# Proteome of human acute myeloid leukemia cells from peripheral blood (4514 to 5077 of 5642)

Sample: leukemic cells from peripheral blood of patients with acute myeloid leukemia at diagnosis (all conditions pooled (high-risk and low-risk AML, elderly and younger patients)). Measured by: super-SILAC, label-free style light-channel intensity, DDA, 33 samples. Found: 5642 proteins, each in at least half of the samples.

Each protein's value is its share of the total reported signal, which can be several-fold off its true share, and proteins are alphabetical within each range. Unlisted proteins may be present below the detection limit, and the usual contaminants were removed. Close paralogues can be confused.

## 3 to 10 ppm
- AFG1L, AFG1-like ATPase
- AK6, Adenylate kinase isoenzyme 6
- ALG11, GDP-Man:Man(3)GlcNAc(2)-PP-Dol alpha-1,2-mannosyltransferase
- AOAH, Acyloxyacyl hydrolase
- APCS, Serum amyloid P-component
- ATP13A3, Polyamine-transporting ATPase 13A3
- BAG4, BAG family molecular chaperone regulator 4
- BNIP2, BCL2/adenovirus E1B 19 kDa protein-interacting protein 2
- C1orf174, UPF0688 protein C1orf174
- C5orf22, UPF0489 protein C5orf22
- CAAP1, Caspase activity and apoptosis inhibitor 1
- CBLL1, E3 ubiquitin-protein ligase Hakai
- CCDC25, Coiled-coil domain-containing protein 25
- CCNL2, Cyclin-L2
- CD3E, T-cell surface glycoprotein CD3 epsilon chain
- CDKN2AIPNL, CDKN2AIP N-terminal-like protein
- CHCHD6, MICOS complex subunit MIC25
- CISD3, CDGSH iron-sulfur domain-containing protein 3, mitochondrial
- COA1, Cytochrome c oxidase assembly factor 1 homolog
- COG7, Conserved oligomeric Golgi complex subunit 7
- COG8, Conserved oligomeric Golgi complex subunit 8
- COQ3, Ubiquinone biosynthesis O-methyltransferase, mitochondrial
- CYP2U1, Cytochrome P450 2U1
- CYTH1, Cytohesin-1
- CYTH4, Cytohesin-4
- DDX60, Probable ATP-dependent RNA helicase DDX60
- DHRS9, Dehydrogenase/reductase SDR family member 9
- DHX40, Probable ATP-dependent RNA helicase DHX40
- DIPK2A, Divergent protein kinase domain 2A
- DNAJB12, DnaJ homolog subfamily B member 12
- DNTTIP1, Deoxynucleotidyltransferase terminal-interacting protein 1
- DYRK1A, Dual specificity tyrosine-phosphorylation-regulated kinase 1A
- EGLN1, Egl nine homolog 1
- ELL, RNA polymerase II elongation factor ELL
- EMB, Embigin
- EMC8, ER membrane protein complex subunit 8
- FILIP1L, Filamin A-interacting protein 1-like
- FNDC3B, Fibronectin type III domain-containing protein 3B
- GALE, UDP-glucose 4-epimerase
- GATB, Glutamyl-tRNA(Gln) amidotransferase subunit B, mitochondrial
- GBP5, Guanylate-binding protein 5
- GGACT, Gamma-glutamylaminecyclotransferase
- GLMP, Glycosylated lysosomal membrane protein
- GMPR, GMP reductase 1
- GNA15, Guanine nucleotide-binding protein subunit alpha-15
- GOLGA7, Golgin subfamily A member 7
- GPR89A/GPR89B, Golgi pH regulator A
- GSE1, Genetic suppressor element 1
- GUK1, Guanylate kinase
- HMMR, Hyaluronan mediated motility receptor
- HNMT, Histamine N-methyltransferase
- HPS6, BLOC-2 complex member HPS6
- HSF1, Heat shock factor protein 1
- IBTK, Inhibitor of Bruton tyrosine kinase
- IFT27, Intraflagellar transport protein 27 homolog
- IFT80/TRIM59, Intraflagellar transport protein 80 homolog
- IGF2, Insulin-like growth factor 2
- IGHM, Immunoglobulin heavy constant mu
- INPP5B, Type II inositol 1,4,5-trisphosphate 5-phosphatase
- ISG20, Interferon-stimulated gene 20 kDa protein
- LAGE3, EKC/KEOPS complex subunit LAGE3
- LENG8, Leukocyte receptor cluster member 8
- LILRA2, Leukocyte immunoglobulin-like receptor subfamily A member 2
- LRIF1, Ligand-dependent nuclear receptor-interacting factor 1
- MAPK9, Mitogen-activated protein kinase 9
- MED10, Mediator of RNA polymerase II transcription subunit 10
- MED28, Mediator of RNA polymerase II transcription subunit 28
- MFAP4, Microfibril-associated glycoprotein 4
- MLH1, DNA mismatch repair protein Mlh1
- MLST8, Target of rapamycin complex subunit LST8
- MPHOSPH6, M-phase phosphoprotein 6
- MSL1, Male-specific lethal 1 homolog
- MT-CYB, Cytochrome b
- NCAPD3, Condensin-2 complex subunit D3
- NFATC2, Nuclear factor of activated T-cells, cytoplasmic 2
- NFIC, Nuclear factor 1 C-type
- NRDE2, Nuclear exosome regulator NRDE2
- NUMB, Protein numb homolog
- NXT2, NTF2-related export protein 2
- PIAS1, E3 SUMO-protein ligase PIAS1
- PIK3CB, Phosphatidylinositol 4,5-bisphosphate 3-kinase catalytic subunit beta isoform
- PKHD1L1, Fibrocystin-L
- POLA2, DNA polymerase alpha subunit B
- POLR3H, DNA-directed RNA polymerase III subunit RPC8
- PPP3CB, Serine/threonine-protein phosphatase 2B catalytic subunit beta isoform
- PRKAR2B, cAMP-dependent protein kinase type II-beta regulatory subunit
- PSEN1, Presenilin-1
- Q6ZSR9, Uncharacterized protein FLJ45252
- QSOX2, Sulfhydryl oxidase 2
- RAB22A, Ras-related protein Rab-22A
- RAB43, Ras-related protein Rab-43
- RBM4B, RNA-binding protein 4B
- RCOR3, REST corepressor 3
- RIGI, Antiviral innate immune response receptor RIG-I
- RNASEL, 2-5A-dependent ribonuclease
- RPAIN, RPA-interacting protein
- RPL22L1, Ribosomal protein eL22-like
- RSBN1L, Lysine-specific demethylase RSBN1L
- RSL24D1, Probable ribosome biogenesis protein RLP24
- RSRC1, Serine/Arginine-related protein 53
- RYBP, RING1 and YY1-binding protein
- SCO2, Protein SCO2 homolog, mitochondrial
- SETD2, Histone-lysine N-methyltransferase SETD2
- SIGIRR, Single Ig IL-1-related receptor
- SIGLEC5, Sialic acid-binding Ig-like lectin 5
- SLC25A35, Solute carrier family 25 member 35
- SLC30A5, Proton-coupled zinc antiporter SLC30A5
- SLC30A6, Zinc transporter 6
- SLC38A10, Solute carrier family 38 member 10
- SLU7, Pre-mRNA-splicing factor SLU7
- SNX9, Sorting nexin-9
- SP3, Transcription factor Sp3
- SPAST, Spastin
- SRFBP1, Serum response factor-binding protein 1
- SSNA1, Microtubule nucleation factor SSNA1
- STK17B, Serine/threonine-protein kinase 17B
- TELO2, Telomere length regulation protein TEL2 homolog
- THNSL1, Threonine synthase-like 1
- TLK2, Serine/threonine-protein kinase tousled-like 2
- TMEM147, BOS complex subunit TMEM147
- TMEM160, Transmembrane protein 160
- TMEM222, Transmembrane protein 222
- TMEM230, Transmembrane protein 230
- TMEM65, Transmembrane protein 65
- TMEM87B, Transmembrane protein 87B
- TRAPPC6B, Trafficking protein particle complex subunit 6B
- TRIM65, E3 ubiquitin-protein ligase TRIM65
- UBR1, E3 ubiquitin-protein ligase UBR1
- UPF3B, Regulator of nonsense transcripts 3B
- UTP23, rRNA-processing protein UTP23 homolog
- VWA3B, von Willebrand factor A domain-containing protein 3B
- WBP2, WW domain-binding protein 2
- WDR41, WD repeat-containing protein 41
- XPO6, Exportin-6
- YIPF4, Protein YIPF4
- YJU2, Splicing factor YJU2
- ZNF148, Zinc finger protein 148
- ZNF687, Zinc finger protein 687
- ZNF706, Zinc finger protein 706

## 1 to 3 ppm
- ABCC4, ATP-binding cassette sub-family C member 4
- ACBD5, Acyl-CoA-binding domain-containing protein 5
- ACTR5, Actin-related protein 5
- ADAM17, Disintegrin and metalloproteinase domain-containing protein 17
- ADAM8, Disintegrin and metalloproteinase domain-containing protein 8
- ADAP1, Arf-GAP with dual PH domain-containing protein 1
- ADCY7, Adenylate cyclase type 7
- ADPRH, ADP-ribosylhydrolase ARH1
- AFTPH, Aftiphilin
- AGGF1, Angiogenic factor with G patch and FHA domains 1
- AIFM2, Ferroptosis suppressor protein 1
- ALG12, Dol-P-Man:Man(7)GlcNAc(2)-PP-Dol alpha-1,6-mannosyltransferase
- ALG3, Dol-P-Man:Man(5)GlcNAc(2)-PP-Dol alpha-1,3-mannosyltransferase
- ALG9, Alpha-1,2-mannosyltransferase ALG9
- ANKRD27, Ankyrin repeat domain-containing protein 27
- ANO10, Anoctamin-10
- ANTXR2, Anthrax toxin receptor 2
- AP5B1, AP-5 complex subunit beta-1
- APP, Amyloid-beta precursor protein
- ARFIP2, Arfaptin-2
- ARHGAP5, Rho GTPase-activating protein 5
- ARNT, Aryl hydrocarbon receptor nuclear translocator
- ARSD, Arylsulfatase D
- ASCC1, Activating signal cointegrator 1 complex subunit 1
- ASF1B, Histone chaperone ASF1B
- ATAD2B, ATPase family AAA domain-containing protein 2B
- ATF7, Cyclic AMP-dependent transcription factor ATF-7
- ATF7IP, Activating transcription factor 7-interacting protein 1
- ATG9A, Autophagy-related protein 9A
- ATP11C, Phospholipid-transporting ATPase IG
- ATP1B1, Sodium/potassium-transporting ATPase subunit beta-1
- ATXN2, Ataxin-2
- AVEN, Cell death regulator Aven
- B3GALT6, Beta-1,3-galactosyltransferase 6
- B3GLCT, Beta-1,3-glucosyltransferase
- B3GNT2, N-acetyllactosaminide beta-1,3-N-acetylglucosaminyltransferase 2
- BAHCC1, BAH and coiled-coil domain-containing protein 1
- BCR, Breakpoint cluster region protein
- BET1, BET1 homolog
- BLOC1S4, Biogenesis of lysosome-related organelles complex 1 subunit 4
- BLTP1, Bridge-like lipid transfer protein family member 1
- BLTP2, Bridge-like lipid transfer protein family member 2
- BLTP3B, Bridge-like lipid transfer protein family member 3B
- BMP2K, BMP-2-inducible protein kinase
- BORCS5, BLOC-1-related complex subunit 5
- BRD7, Bromodomain-containing protein 7
- BRD8, Bromodomain-containing protein 8
- BRF1, Transcription factor IIIB 90 kDa subunit
- BSDC1, BSD domain-containing protein 1
- BUD13, BUD13 homolog
- BUD23, 18S rRNA (guanine-N(7))-methyltransferase
- C19orf53, Leydig cell tumor 10 kDa protein homolog
- C1orf50, Uncharacterized protein C1orf50
- CAMK1D, Calcium/calmodulin-dependent protein kinase type 1D
- CAMKK2, Calcium/calmodulin-dependent protein kinase kinase 2
- CANT1, Soluble calcium-activated nucleotidase 1
- CBX8, Chromobox protein homolog 8
- CCDC137, Coiled-coil domain-containing protein 137
- CCDC59, Thyroid transcription factor 1-associated protein 26
- CCDC61, Centrosomal protein CCDC61
- CCDC9, Coiled-coil domain-containing protein 9
- CCDC97, Coiled-coil domain-containing protein 97
- CCM2, Cerebral cavernous malformations 2 protein
- CCNH, Cyclin-H
- CCNT1, Cyclin-T1
- CCR1, C-C chemokine receptor type 1
- CCR2, C-C chemokine receptor type 2
- CD276, CD276 antigen
- CDC123, Translation initiation factor eIF2 assembly protein
- CDK19, Cyclin-dependent kinase 19
- CDK4, Cyclin-dependent kinase 4
- CEBPA, CCAAT/enhancer-binding protein alpha
- CEP135, Centrosomal protein of 135 kDa
- CFAP298, Cilia- and flagella-associated protein 298
- CFH, Complement factor H
- CHAF1A, Chromatin assembly factor 1 subunit A
- CHCHD1, Small ribosomal subunit protein mS37
- CHD3, Chromodomain-helicase-DNA-binding protein 3
- CIP2A, Protein CIP2A
- CKS1B, Cyclin-dependent kinases regulatory subunit 1
- CLN6, Ceroid-lipofuscinosis neuronal protein 6
- CMBL, Carboxymethylenebutenolidase homolog
- CMC2, COX assembly mitochondrial protein 2 homolog
- CMTM7, CKLF-like MARVEL transmembrane domain-containing protein 7
- CNPY4, Protein canopy homolog 4
- COG1, Conserved oligomeric Golgi complex subunit 1
- COL5A1, Collagen alpha-1(V) chain
- COQ8B, Atypical kinase COQ8B, mitochondrial
- COX11, Cytochrome c oxidase assembly protein COX11, mitochondrial
- CPM, Carboxypeptidase M
- CPNE8, Copine-8
- CREBBP, CREB-binding protein
- CRELD1, Protein disulfide isomerase CRELD1
- CSF2RA, Granulocyte-macrophage colony-stimulating factor receptor subunit alpha
- CTDSP1, Carboxy-terminal domain RNA polymerase II polypeptide A small phosphatase 1
- CTNNA1, Catenin alpha-1
- CWC25, Pre-mRNA-splicing factor CWC25 homolog
- CXXC1, CXXC-type zinc finger protein 1
- CYB5R4, Cytochrome b5 reductase 4
- CYP2S1, Cytochrome P450 2S1
- DCAF11, DDB1- and CUL4-associated factor 11
- DCP1B, mRNA-decapping enzyme 1B
- DCP2, m7GpppN-mRNA hydrolase
- DCUN1D5, DCN1-like protein 5
- DDA1, DET1- and DDB1-associated protein 1
- DDX28, Probable ATP-dependent RNA helicase DDX28
- DDX60L, Probable ATP-dependent RNA helicase DDX60-like
- DENND1B, DENN domain-containing protein 1B
- DENND4C, DENN domain-containing protein 4C
- DERPC, Decreased expression in renal and prostate cancer protein
- DLG1, Disks large homolog 1
- DLGAP4, Disks large-associated protein 4
- DNAJA4, DnaJ homolog subfamily A member 4
- DNAJC16, DnaJ homolog subfamily C member 16
- DNASE1L1, Deoxyribonuclease-1-like 1
- DOCK1, Dedicator of cytokinesis protein 1
- DOCK6, Dedicator of cytokinesis protein 6
- DROSHA, Ribonuclease 3
- DSCC1, Sister chromatid cohesion protein DCC1
- DTNBP1, Dysbindin
- DUSP11, RNA/RNP complex-1-interacting phosphatase
- E2F3/E2F2, Transcription factor E2F3
- ECSIT, Evolutionarily conserved signaling intermediate in Toll pathway, mitochondrial
- EDEM3, ER degradation-enhancing alpha-mannosidase-like protein 3
- EEF1A2, Elongation factor 1-alpha 2
- EEF2K, Eukaryotic elongation factor 2 kinase
- EFEMP1, EGF-containing fibulin-like extracellular matrix protein 1
- EHD3, EH domain-containing protein 3
- EI24, Etoposide-induced protein 2.4 homolog
- EIF1AD, Probable RNA-binding protein EIF1AD
- EIF4EBP1, Eukaryotic translation initiation factor 4E-binding protein 1
- EMC10, ER membrane protein complex subunit 10
- EPM2AIP1, EPM2A-interacting protein 1
- ERCC4, DNA repair endonuclease XPF
- EZH1, Histone-lysine N-methyltransferase EZH1
- FAAH, Fatty-acid amide hydrolase 1
- FAM210A, Protein FAM210A
- FBXO6, F-box only protein 6
- FDX2, Ferredoxin-2, mitochondrial
- FGD2, FYVE, RhoGEF and PH domain-containing protein 2
- FLYWCH2, FLYWCH family member 2
- FNBP4, Formin-binding protein 4
- FOSL2, Fos-related antigen 2
- GALC, Galactocerebrosidase
- GFI1, Zinc finger protein Gfi-1
- GGA3, ADP-ribosylation factor-binding protein GGA3
- GIMAP5, GTPase IMAP family member 5
- GIMAP8, GTPase IMAP family member 8
- GMEB1, Glucocorticoid modulatory element-binding protein 1
- GNAI1, Guanine nucleotide-binding protein G(i) subunit alpha-1
- GOLM1, Golgi membrane protein 1
- GON4L, GON-4-like protein
- GPS2, G protein pathway suppressor 2
- GTF2A2, Transcription initiation factor IIA subunit 2
- GTF2H3, General transcription factor IIH subunit 3
- GXYLT1, Glucoside xylosyltransferase 1
- HASPIN, Serine/threonine-protein kinase haspin
- HAUS3, HAUS augmin-like complex subunit 3
- HERC1, Probable E3 ubiquitin-protein ligase HERC1
- HGSNAT, Heparan-alpha-glucosaminide N-acetyltransferase
- HLA-DPB1, HLA class II histocompatibility antigen, DP beta 1 chain
- HMGXB4, HMG domain-containing protein 4
- HPS3, BLOC-2 complex member HPS3
- HSD17B7, 3-keto-steroid reductase/17-beta-hydroxysteroid dehydrogenase 7
- HSPG2, Basement membrane-specific heparan sulfate proteoglycan core protein
- HYCC1, Hyccin
- ICMT, Protein-S-isoprenylcysteine O-methyltransferase
- IFIT5, Interferon-induced protein with tetratricopeptide repeats 5
- IL17RA, Interleukin-17 receptor A
- IL2RG, Cytokine receptor common subunit gamma
- ING1, Inhibitor of growth protein 1
- INIP, SOSS complex subunit C
- INPP4A, Inositol polyphosphate-4-phosphatase type I A
- IVNS1ABP, Influenza virus NS1A-binding protein
- KAT8, Histone acetyltransferase KAT8
- KDM1B, Lysine-specific histone demethylase 2
- KDM5A, Lysine-specific demethylase 5A
- KHDC4, KH homology domain-containing protein 4
- KIAA0930, Uncharacterized protein KIAA0930
- KIF14, Kinesin-like protein KIF14
- KIF2C, Kinesin-like protein KIF2C
- KLC4, Kinesin light chain 4
- LCMT1, Leucine carboxyl methyltransferase 1
- LGMN, Legumain
- LIN7C/LIN7A, Protein lin-7 homolog C
- LMO2, Rhombotin-2
- LRCH1, Leucine-rich repeat and calponin homology domain-containing protein 1
- LRMDA, Leucine-rich melanocyte differentiation-associated protein
- LRSAM1, E3 ubiquitin-protein ligase LRSAM1
- LTN1, E3 ubiquitin-protein ligase listerin
- LTV1, Protein LTV1 homolog
- LYSMD2, LysM and putative peptidoglycan-binding domain-containing protein 2
- MAEA, E3 ubiquitin-protein transferase MAEA
- MALSU1, Mitochondrial assembly of ribosomal large subunit protein 1
- MAP4K1, Mitogen-activated protein kinase kinase kinase kinase 1
- MAZ, Myc-associated zinc finger protein
- MBD4, Methyl-CpG-binding domain protein 4
- MCRS1, Microspherule protein 1
- MED11, Mediator of RNA polymerase II transcription subunit 11
- MED21, Mediator of RNA polymerase II transcription subunit 21
- MED22, Mediator of RNA polymerase II transcription subunit 22
- MED27, Mediator of RNA polymerase II transcription subunit 27
- MEF2D, Myocyte-specific enhancer factor 2D
- MEFV, Pyrin
- MFN1, Mitofusin-1
- MITF, Microphthalmia-associated transcription factor
- MKNK1, MAP kinase-interacting serine/threonine-protein kinase 1
- MMAA, Methylmalonic aciduria type A protein, mitochondrial
- MMGT1, ER membrane protein complex subunit 5
- MRFAP1, MORF4 family-associated protein 1
- MRPL51, Large ribosomal subunit protein mL51
- MRPS21, Small ribosomal subunit protein bS21m
- MSMO1, Methylsterol monooxygenase 1
- MSRB3, Methionine-R-sulfoxide reductase B3
- MSTO1, Protein misato homolog 1
- MTMR12, Myotubularin-related protein 12
- MTMR14, Phosphatidylinositol-3,5-bisphosphate 3-phosphatase MTMR14
- MVK, Mevalonate kinase
- MYH10, Myosin-10
- MYO1C, Unconventional myosin-Ic
- NAA20, N-alpha-acetyltransferase 20
- NACC1, Nucleus accumbens-associated protein 1
- NAF1, H/ACA ribonucleoprotein complex non-core subunit NAF1
- NCAM1, Neural cell adhesion molecule 1
- NCK2, Cytoplasmic protein NCK2
- NCOA2, Nuclear receptor coactivator 2
- NCOR2, Nuclear receptor corepressor 2
- NDST2, Bifunctional heparan sulfate N-deacetylase/N-sulfotransferase 2
- NDUFAF6, NADH dehydrogenase (ubiquinone) complex I, assembly factor 6
- NECTIN2, Nectin-2
- NFATC2IP, NFATC2-interacting protein
- NFIA, Nuclear factor 1 A-type
- NFKB2, Nuclear factor NF-kappa-B p100 subunit
- NHEJ1, Non-homologous end-joining factor 1
- NIN, Ninein
- NISCH, Nischarin
- NKAP, NF-kappa-B-activating protein
- NKTR, NK-tumor recognition protein
- NOP53, Ribosome biogenesis protein NOP53
- NR2C2, Nuclear receptor subfamily 2 group C member 2
- NR2C2AP, Nuclear receptor 2C2-associated protein
- NSMCE3, Non-structural maintenance of chromosomes element 3 homolog
- NT5DC3, 5'-nucleotidase domain-containing protein 3
- NUB1, NEDD8 ultimate buster 1
- NUDCD3, NudC domain-containing protein 3
- NUDT9, ADP-ribose pyrophosphatase, mitochondrial
- NUP42, Nucleoporin NUP42
- OARD1, ADP-ribose glycohydrolase OARD1
- ODR4, Protein odr-4 homolog
- ORC2, Origin recognition complex subunit 2
- OTUD4, OTU domain-containing protein 4
- OTULIN, Ubiquitin thioesterase otulin
- PAN2, PAN2-PAN3 deadenylation complex catalytic subunit PAN2
- PAXIP1, PAX-interacting protein 1
- PCLAF, PCNA-associated factor
- PDE6D, Retinal rod rhodopsin-sensitive cGMP 3',5'-cyclic phosphodiesterase subunit delta
- PDF, Peptide deformylase, mitochondrial
- PDPK1/PDPK2P, 3-phosphoinositide-dependent protein kinase 1
- PDRG1, p53 and DNA damage-regulated protein 1
- PDZD8, PDZ domain-containing protein 8
- PEX3, Peroxisomal biogenesis factor 3
- PGPEP1, Pyroglutamyl-peptidase 1
- PHAX, Phosphorylated adapter RNA export protein
- PHF21A, PHD finger protein 21A
- PHRF1, PHD and RING finger domain-containing protein 1
- PI4K2A, Phosphatidylinositol 4-kinase type 2-alpha
- PI4KB, Phosphatidylinositol 4-kinase beta
- PIEZO1, Piezo-type mechanosensitive ion channel component 1
- PIKFYVE, 1-phosphatidylinositol 3-phosphate 5-kinase
- PIP4K2B, Phosphatidylinositol 5-phosphate 4-kinase type-2 beta
- PLEKHA2, Pleckstrin homology domain-containing family A member 2
- PLEKHF2, Pleckstrin homology domain-containing family F member 2
- PNISR, Arginine/serine-rich protein PNISR
- POLR3E, DNA-directed RNA polymerase III subunit RPC5
- POLR3F, DNA-directed RNA polymerase III subunit RPC6
- POLRMT, DNA-directed RNA polymerase, mitochondrial
- POMK, Protein O-mannose kinase
- POP4, Ribonuclease P protein subunit p29
- POP7, Ribonuclease P protein subunit p20
- PPCDC, Phosphopantothenoylcysteine decarboxylase
- PPFIA1, Liprin-alpha-1
- PPP6R2, Serine/threonine-protein phosphatase 6 regulatory subunit 2
- PRC1, Protein regulator of cytokinesis 1
- PRR14, Proline-rich protein 14
- PRXL2A, Peroxiredoxin-like 2A
- PSD4, PH and SEC7 domain-containing protein 4
- PSMG2, Proteasome assembly chaperone 2
- PSMG4, Proteasome assembly chaperone 4
- PTPN18, Tyrosine-protein phosphatase non-receptor type 18
- PTRH1, Peptidyl-tRNA hydrolase
- QPRT, Nicotinate-nucleotide pyrophosphorylase [carboxylating]
- QRSL1, Glutamyl-tRNA(Gln) amidotransferase subunit A, mitochondrial
- RAB29, Ras-related protein Rab-7L1
- RAB2B, Ras-related protein Rab-2B
- RACGAP1, Rac GTPase-activating protein 1
- RALGAPB, Ral GTPase-activating protein subunit beta
- RAMAC, RNA guanine-N7 methyltransferase activating subunit
- RANBP10, Ran-binding protein 10
- RAPGEF1, Rap guanine nucleotide exchange factor 1
- RASA3, Ras GTPase-activating protein 3
- RASA4/RASA4B, Ras GTPase-activating protein 4
- RCE1, CAAX prenyl protease 2
- REL, Proto-oncogene c-Rel
- REPIN1, DNA-binding protein REPIN1
- RGS6, Regulator of G-protein signaling 6
- RHOF, Rho-related GTP-binding protein RhoF
- RLIG1, RNA ligase 1
- RMND5A, E3 ubiquitin-protein transferase RMND5A
- RNF170, E3 ubiquitin-protein ligase RNF170
- RNF214, RING finger protein 214
- RPF1, Ribosome production factor 1
- RPS19BP1, Active regulator of SIRT1
- RRM2B, Ribonucleoside-diphosphate reductase subunit M2 B
- RTN4IP1, NAD(P)H oxidoreductase RTN4IP1, mitochondrial
- RUNX3, Runt-related transcription factor 3
- S100A1, Protein S100-A1
- SAMD1, Sterile alpha motif domain-containing protein 1
- SERF2, Small EDRK-rich factor 2
- SFXN2, Sideroflexin-2
- SHTN1, Shootin-1
- SIKE1, Suppressor of IKBKE 1
- SLAIN2, SLAIN motif-containing protein 2
- SLC25A29, Mitochondrial basic amino acids transporter
- SLC25A32, Solute carrier family 25 member 32
- SLC27A1, Long-chain fatty acid transport protein 1
- SLC27A6, Long-chain fatty acid transport protein 6
- SLC29A1, Equilibrative nucleoside transporter 1
- SLC38A2, Sodium-coupled neutral amino acid symporter 2
- SLC39A14, Metal cation symporter ZIP14
- SLC39A7, Zinc transporter SLC39A7
- SLC67A1, Solute carrier family 67 member A1
- SLC7A1, High affinity cationic amino acid transporter 1
- SLFN14, Protein SLFN14
- SLIT1, Slit homolog 1 protein
- SLMAP, Sarcolemmal membrane-associated protein
- SMC1B, Structural maintenance of chromosomes protein 1B
- SMG1, Serine/threonine-protein kinase SMG1
- SMG8, Nonsense-mediated mRNA decay factor SMG8
- SMG9, Nonsense-mediated mRNA decay factor SMG9
- SMIM12, Small integral membrane protein 12
- SMIM20, Small integral membrane protein 20
- SMN1, Survival motor neuron protein
- SMYD3, Histone-lysine N-methyltransferase SMYD3
- SMYD5, Protein-lysine N-trimethyltransferase SMYD5
- SNX4, Sorting nexin-4
- SOWAHD, Ankyrin repeat domain-containing protein SOWAHD
- SOX5, Transcription factor SOX-5
- SP110, Sp110 nuclear body protein
- SQLE, Squalene monooxygenase
- SRA1, Steroid receptor RNA activator 1
- SRCAP, Helicase SRCAP
- SSBP3, Single-stranded DNA-binding protein 3
- STARD3, StAR-related lipid transfer protein 3
- STX17, Syntaxin-17
- SUMO3, Small ubiquitin-related modifier 3
- SUN1, SUN domain-containing protein 1
- SURF1, Surfeit locus protein 1
- TADA1, Transcriptional adapter 1
- TAF7, Transcription initiation factor TFIID subunit 7
- TAPT1, Transmembrane anterior posterior transformation protein 1 homolog
- TARS3, Threonine--tRNA ligase 2, cytoplasmic
- TBC1D1, TBC1 domain family member 1
- TBC1D23, TBC1 domain family member 23
- TCF12, Transcription factor 12
- TDP2, Tyrosyl-DNA phosphodiesterase 2
- TFB1M, Dimethyladenosine transferase 1, mitochondrial
- TFDP1, Transcription factor Dp-1
- TFEB, Transcription factor EB
- TGFBI, Transforming growth factor-beta-induced protein ig-h3
- THUMPD3, tRNA (guanine(6)-N(2))-methyltransferase THUMP3
- TIMM22, Mitochondrial import inner membrane translocase subunit Tim22
- TK1, Thymidine kinase, cytosolic
- TK2, Thymidine kinase 2, mitochondrial
- TM7SF3, Transmembrane 7 superfamily member 3
- TMEM14C, Transmembrane protein 14C
- TMEM164, Transmembrane protein 164
- TMEM245, Transmembrane protein 245
- TMEM38B, Trimeric intracellular cation channel type B
- TMEM41B, Transmembrane protein 41B
- TMUB2, Transmembrane and ubiquitin-like domain-containing protein 2
- TONSL, Tonsoku-like protein
- TRAF6, TNF receptor-associated factor 6
- TRAPPC2L, Trafficking protein particle complex subunit 2-like protein
- TRMT11, tRNA (guanine(10)-N(2))-methyltransferase TRMT11
- TRMT5, tRNA (guanine(37)-N(1))-methyltransferase
- TRPM2, Transient receptor potential cation channel subfamily M member 2
- TSSC4, U5 small nuclear ribonucleoprotein TSSC4
- TTC19, Tetratricopeptide repeat protein 19, mitochondrial
- TTI1, TELO2-interacting protein 1 homolog
- UAP1, UDP-N-acetylhexosamine pyrophosphorylase
- UBAP1, Ubiquitin-associated protein 1
- UBE2C, Ubiquitin-conjugating enzyme E2 C
- UBE2Q1, Ubiquitin-conjugating enzyme E2 Q1
- UBFD1, Ubiquitin domain-containing protein UBFD1
- UNC119, Protein unc-119 homolog A
- UQCC3, Ubiquinol-cytochrome-c reductase complex assembly factor 3
- URI1, Unconventional prefoldin RPB5 interactor 1
- USP22, Ubiquitin carboxyl-terminal hydrolase 22
- USP36, Ubiquitin carboxyl-terminal hydrolase 36
- UXT, Protein UXT
- VAV3, Guanine nucleotide exchange factor VAV3
- VMA22, Vacuolar ATPase assembly protein VMA22
- VPS13A, Intermembrane lipid transfer protein VPS13A
- VPS37A, Vacuolar protein sorting-associated protein 37A
- VPS72, Vacuolar protein sorting-associated protein 72 homolog
- VRK2, Serine/threonine-protein kinase VRK2
- VTI1A, Vesicle transport through interaction with t-SNAREs homolog 1A
- WRAP53, Telomerase Cajal body protein 1
- XPA, DNA repair protein complementing XP-A cells
- YEATS4, YEATS domain-containing protein 4
- YIPF3, Protein YIPF3
- YPEL5, Protein yippee-like 5
- ZBTB21, Zinc finger and BTB domain-containing protein 21
- ZBTB8OS, Protein archease
- ZC3H7B, Zinc finger CCCH domain-containing protein 7B
- ZDHHC13, Palmitoyltransferase ZDHHC13
- ZDHHC20, Palmitoyltransferase ZDHHC20
- ZFYVE26, Zinc finger FYVE domain-containing protein 26
- ZMAT2, Zinc finger matrin-type protein 2
- ZNF316, Zinc finger protein 316
- ZNF362, Zinc finger protein 362
- ZNF512B, Zinc finger protein 512B
- ZNF609, Zinc finger protein 609
- ZNF800, Zinc finger protein 800
- ZNG1A/ZNG1C/ZNG1B/…, Zinc-regulated GTPase metalloprotein activator 1A